# Magee2 – MAGE family member E2, Mus musculus [Q52KG3]

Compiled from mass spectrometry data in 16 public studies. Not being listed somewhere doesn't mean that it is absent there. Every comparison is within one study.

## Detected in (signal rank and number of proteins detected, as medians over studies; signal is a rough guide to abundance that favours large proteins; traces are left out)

- femur; no. 230 of 6200 (1 study)
- pelvis; no. 330 of 6100 (1 study)
- forearm bone; no. 410 of 6400 (1 study)
- calvaria; no. 820 of 4600 (1 study)
- primary neurons; no. 3200 of 9200 (1 study)
- cortical neurons; no. 4000 of 6900 (3 studies, 3600 to 5100)
- hypothalamus; no. 4300 of 6300 (3 studies, 2100 to 4700)
- hippocampus; no. 4900 of 8000 (2 studies, 4700 to 5100)
- anterior presomitic mesoderm; no. 4900 of 7800 (1 study)
- thalamus; no. 5900 of 8800 (1 study)

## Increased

- neocortex lysate of CD-1 mice; E15.5 vs E14: 2.7-fold (n=3)

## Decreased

- brain of C57BL/6J mice; 4 weeks vs 1 week of age: 4.3-fold (n=9)
- Lin-negative leukemia stem cells sorted from spleens of leukemic mice; Slc6a6 (TauT) knockout vs wild type: 2.7-fold (n=5)

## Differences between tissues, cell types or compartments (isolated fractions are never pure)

- Mus musculus; brain capillary fraction vs whole brain lysate: 1.8-fold lower (n=4)